## TG 12:0_14:0_14:0

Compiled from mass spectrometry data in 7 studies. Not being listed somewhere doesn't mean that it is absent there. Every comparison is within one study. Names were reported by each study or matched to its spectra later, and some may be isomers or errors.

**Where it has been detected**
skeletal muscle (Danio rerio) — 1 study
head (Drosophila melanogaster) — 1 study
bone (Homo sapiens) — 1 study
superior frontal grey matter (Homo sapiens) — 1 study
superior frontal white matter (Homo sapiens) — 1 study
superior parietal grey matter (Homo sapiens) — 1 study
superior parietal white matter (Homo sapiens) — 1 study
blood plasma (Homo sapiens) — 1 study
skeletal muscle (Mus musculus) — 1 study
small intestine (Mus musculus) — 1 study
bone marrow-derived macrophages (Mus musculus) — 1 study

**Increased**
bone marrow-derived macrophages from mice; LPS plus IFNγ vs untreated: 2.1x (n=4)

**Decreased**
bone marrow-derived macrophages from mice; hippuric acid pre-treatment vs none, both stimulated with LPS plus IFNγ: 1.6x (n=4)